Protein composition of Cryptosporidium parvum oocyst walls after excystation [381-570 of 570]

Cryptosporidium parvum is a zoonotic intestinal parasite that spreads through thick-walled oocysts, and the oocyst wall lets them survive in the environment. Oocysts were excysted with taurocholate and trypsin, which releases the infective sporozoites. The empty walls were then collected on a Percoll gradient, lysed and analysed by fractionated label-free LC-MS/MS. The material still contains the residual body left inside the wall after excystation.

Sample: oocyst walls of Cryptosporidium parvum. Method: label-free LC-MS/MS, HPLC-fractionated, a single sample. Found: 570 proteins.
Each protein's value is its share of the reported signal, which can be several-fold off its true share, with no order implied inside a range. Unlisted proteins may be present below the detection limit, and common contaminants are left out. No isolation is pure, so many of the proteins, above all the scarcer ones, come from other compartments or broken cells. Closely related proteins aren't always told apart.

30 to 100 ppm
symbol	description
1MB.145	TSP1 domain-containing protein TSP11
1MB.491	Secreted protein with ankyrin repeats, signal peptide plus transmembrane domain or GPI anchor
1MB.513	1,4-alpha-glucan branching enzyme, possible
1MB.787	Conserved hypothetical transmembrane protein
1MB.813	Uncharacterized protein
AP1	Aminopeptidase
cgd1_1290	Apicomplexa specific secreted protein Pf (23508265), signal peptide
cgd1_140	Uncharacterized protein
cgd1_2500	Signal recognition particle SPR68
cgd1_2760	YyaF/YCHF TRANSFAC/OBG family small GTpase plus RNA binding domain TGS
cgd1_290	Ub6p like ubiquitin at N-terminus and ubiquitin C terminal hydrolase at the C-terminus
cgd1_580	Dynamin-like protein
cgd1_620	Uncharacterized protein
cgd1_750	Dynein heavy chain
cgd1_950	Uncharacterized protein
cgd2_1090	O-acyltransferase
cgd2_1350	26S proteasome regulatory subunit, S6a like AAA ATpase
cgd2_1500	Possible translation initiation factor with possible PINT domain
cgd2_1650	Dolichyl-diphosphooligosaccharide--protein glycosyltransferase 48 kDa subunit
cgd2_210	Glycerol-3-phosphate dehydrogenase
cgd2_2340	R1 like alpha-glucan water dikinase
cgd2_250	V-type proton ATPase subunit G
cgd2_3240	ARF GAP-like zinc finger-containing protein
cgd2_930	Peptidaseinsulinase-like peptidase
cgd3_1820	Protein transport protein SEC23
cgd3_1900	Protein with 2 transmembrane domains near N-terminus, possible ArgA, N-acetylglutamate synthase and related acetyltransferase, camello or GNAT
cgd3_2020	PP2C like protein phosphatase
cgd3_2030	Putative choline kinase
cgd3_2110	Cgd3_2110 protein
cgd3_2390	Proliferation-associated protein 2G4 metalloprotease, creatinase/aminopeptidase fold
cgd3_2690	DNAj domain, possible transmembrane domain
cgd3_3040	Cgd3_3040 protein
cgd3_3150	Rab5 like small GTpase
cgd3_3840	Isoleucine-tRNA synthetase
cgd3_510	Putative fucose translocatorw ith 8 transmembrane domains, within locus of 3 paralogous genes
cgd3_660	Uncharacterized protein
cgd3_920	Calmodulin-domain protein kinase 1, putative
cgd3_980	Rhomboid-like protein
cgd4_1470	V-type proton ATPase subunit a
cgd4_2360	DSK2 like protein with a ubiquitin domain, 2 STI1 motifs and a UBA domain at its C-terminus
cgd4_2540	26S proteasome regulatory subunit 26b like AAA ATpase
cgd4_3770	Eukaryotic translation initiation factor 3 subunit C
cgd4_3860	T-complex protein 1 subunit eta
cgd4_3950	RPN2/26s proteasome regulatory subunit
cgd4_4080	Rab GDP dissociation inhibitor
cgd4_4400	Uncharacterized protein
cgd4_540	V-type proton ATPase subunit C
cgd4_910	Uncharacterized protein
cgd5_1210	Uncharacterized protein
cgd5_1270	Conserved protein having 3 transmembrane domains and possible ER retention motif possible ER protein
cgd5_1490	Large cysteine rich protein
cgd5_20	Signal peptide containing protein
cgd5_340	Signal peptide containing protein with threonine stretches,possible mucin
cgd5_3490	Biotin-protein ligase N-terminal domain-containing protein
cgd5_4540	Asparagine synthetase A (AsnA) like protein
cgd5_4560	Tryptophan synthase trpB of possible bacterial origin
cgd5_680	Eukaryotic translation initiation factor 3 subunit I
cgd5_700	Musashi. RRM domain containing protein, splicing related
cgd5_750	Cgd5_750 protein
cgd5_820	Cgd5_820 protein
cgd6_560	Alanyl-tRNA synthetase (With HxxxH domain)
cgd7_1060	Apicomplexan conserved protein with 2 or more transmembrane domains
cgd7_1090	NTF2 domain-containing protein
cgd7_1400	Signal peptide containing protein
cgd7_1670	Nuclear pore protein RBP16/17 (RAN binding protein 16/17)
cgd7_1810	ALG1 like beta-1,4 mannosyltransferase with possible signal peptide
cgd7_1930	CDC68 like aminopeptidase family chromatinic protein (Possible inactive enzyme)
cgd7_2270	Hypothetical low complexity protein
cgd7_2330	SAR1-like small GTpase
cgd7_2620	ClpB ATpase (Bacterial), signal peptide
cgd7_3180	T-complex protein 1 subunit epsilon
cgd7_3270	Importin/karyopherin (Arm repeats)
cgd7_3830	Secreted protein
cgd7_4490	Signal peptide-containing protein with transmembrane domain
cgd7_4500	Sgnal peptide, large secreted protein
cgd7_4720	Uncharacterized protein
cgd7_5180	Eukaryotic translation initiation factor 3 subunit H
cgd8_1030	Glycyl-tRNA synthetase
cgd8_110	Transmembrane protein
cgd8_1760	Secreted protein, signal peptide
cgd8_1780	Uncharacterized protein
cgd8_2530	Sushi-domain containing secreted protein with a signal peptide, low complexity region followed by a sushi domain
cgd8_2670	Secreted glucose methanol choline like oxidoreductase of the FAD dependent oxidoreductase like fold, signal peptide
cgd8_3270	DNAJDNAJ protein
cgd8_3370	Splicing factor SRP40 like 2x RRM domains
cgd8_3600	Coiled coil protein
cgd8_5220	Signal peptide, 4+ transmembrane domains
cgd8_580	Ubiquitin-conjugating enzyme E2, putative
cgd8_600	Secrted alpha/beta hydrolase superfamiy protein
COWP5	Oocyst wall protein 5
PFOR	Pyruvate dehydrogenase [NADP(+)]

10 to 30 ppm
gene	protein_name
1MB.103	E2F-related protein, possible
1MB.197	Oligosaccharyl transferase stt3 protein, probable
1MB.246	TSP1 domain-containing protein TSP6
1MB.360	Tyrosyl-tRNA synthetase, probable
1MB.479	26s proteasome non-ATPase regulatory subunit, probable
1MB.809	Uncharacterized protein
1Mx.01	Glycerol-3-phosphate acyltransferase, probable
56k.18	PH domain-containing protein
cgd1_1060	Uncharacterized protein
cgd1_1870	Uncharacterized protein
cgd1_1970	COPI associated protein
cgd1_230	ALG-2 like alpha-1,3 mannosyltransferase
cgd1_3730	Glucosamine-fructose-6-phosphate aminotransferase
cgd2_1160	Eukaryotic translation initiation factor 3 subunit L
cgd2_1770	Mannose-1-phosphate guanylyltransferase
cgd2_2070	Translation elongation factor EF-1, subunit alpha, putative
cgd2_2160	Signal peptide plus transmembrane domain or GPI anchor
cgd2_2350	MA3 domain containing protein
cgd2_3010	N-ethylmaleimide-sensitive factor (NSF1)-like AAA ATpase involved in vesicular transport
cgd2_3230	Heat shock protein DnaJ Pfj2, putative
cgd2_3370	Proteasome regulatory subunit Rpn12 family
cgd2_610	Uncharacterized protein
cgd2_920	Peptidaseinsulinase-like peptidase
cgd3_1200	Possible prefoldin-related protein
cgd3_1330	Uncharacterized protein
cgd3_1630	Uncharacterized protein
cgd3_3850	Cgd3_3850 protein
cgd3_3950	PUG domain fused to an UBA domain
cgd3_600	Uncharacterized protein
cgd3_650	Uncharacterized protein
cgd4_1070	Cgd4_1070 protein
cgd4_2020	Vacuolar import/degradation Vid27 C-terminal domain-containing protein
cgd4_260	WD repeat protein
cgd4_2710	Uncharacterized protein
cgd4_3880	Emap RNA binding domain protein (N terminal low complexity region)
cgd4_4300	Beta adaptin
cgd5_1330	SPAC25G10.01-like RRM domain containing protein
cgd5_1440	Large protein with signal peptide
cgd5_1480	Cysteine rich protein having a signal peptide
cgd5_1880	T-complex protein 1 subunit delta
cgd5_2230	Membrane associated thioredoxin
cgd5_3070	Carboxylic ester hydrolase
cgd5_3460	Nucleotidase (5-nucleotidase/2-cyclic phosphodiesterase) of the calcineurin superfamily
cgd6_3270	Cgd6_3270 protein
cgd6_4840	Serine protease, subtilase family, signal peptide
cgd6_510	Synaptobrevin/VAMP-like protein
cgd7_1880	60S ribosomal protein L44
cgd7_2730	ABC transporter with ATpase domain plus 3 transmembrane regions
cgd7_4220	TCP-1 chaperonin
cgd7_4840	Phosducin related thioredoxin fold protein
cgd7_490	Uncharacterized protein
cgd7_5010	Coatomer complex beta
cgd7_5080	Uncharacterized protein
cgd7_5100	Protein disulfide isomerase, signal peptide plus ER retention motif
cgd7_5270	Cgd7_5270 protein
cgd7_5330	Thioredoxin/PDI, cyanobacterial type, signal peptide plus 4 transmembrane domains
cgd8_1040	Uncharacterized protein
cgd8_1530	Ubiquitin carboxyl terminal hydrolase domain that is fused to a MATH domain
cgd8_1700	NAD dependent dehydrogenase of possible bacterial origin
cgd8_2120	Activator of Hsp90 ATPase AHSA1-like N-terminal domain-containing protein
cgd8_320	Uncharacterized protein
cgd8_3460	Methionyl-tRNA synthetase of possible bacterial origin
cgd8_3560	Predicted secreted protein
cgd8_3590	Predicted secreted protein
cgd8_3970	NAP, nucleosome assembly protein
cgd8_4110	Uncharacterized protein
cgd8_4250	Uncharacterized protein
cgd8_4510	Uncharacterized protein
cgd8_4660	Uncharacterized protein
DHFR-TS	Bifunctional dihydrofolate reductase-thymidylate synthase
Q5CY08	UDP-N-acetyl-D-galactosamine:polypeptide N-acetylgalactosaminyltransferase T1
SSAT	Diamine acetyltransferase
UMPK	UMP kinase

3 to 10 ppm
gene	protein
cgd1_1530	Rpn5 like 26S proteasomal regulatory subunit 12, PINT domain containing protein
cgd1_570	Predicted secreted protein, signal peptide
cgd2_1170	Zinc finger protein
cgd2_4270	Secreted insulinase-like peptidase
cgd3_1480	Pp2c protein phosphatase 2 C, possible transmembrane domain near N-terminus
cgd3_1570	Profilin
cgd3_1950	BIS(5-nucleosyl)-tetraphosphatase (Diadenosine tetraphosphatase), putative
cgd4_210	Ubc1p like ubiquitin-conjugating enzyme E2 fused to a UBA domain (UBC+UBA)
cgd4_2130	TBC domain containing protein
cgd4_2370	Lysine--tRNA ligase
cgd4_2460	Uncharacterized protein
cgd4_2900	Polyketide synthase
cgd4_4030	UBX domain-containing protein
cgd5_2040	Dolichol phosphate mannose synthase, putative
cgd5_2190	Nuc1p like endonuclease G
cgd5_2330	Actin-like
cgd8_1250	SEC24C-like component of COPII coatamer of ER-golgi vesicles
cgd8_3000	SYG1/ ERD1 like integral membrane protein required for retention of ER lumen proteins, with 8-10 transmembrane domains
cgd8_3100	Valyl-tRNA synthetase
cgd8_4430	Translation initiation factor if-2 betam beta subunit ZnR
cgd8_4750	Dbp5p-like eIF4A-1-family RNA SFII helicase
cgd8_790	Glutamate--tRNA ligase
Clec	C-type lectin-like domain containing protein
TK	Thymidine kinase

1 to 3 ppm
gene_name	name
cgd4_240	Protein kinase domain-containing protein
cgd5_2720	Large protein containing a signal peptide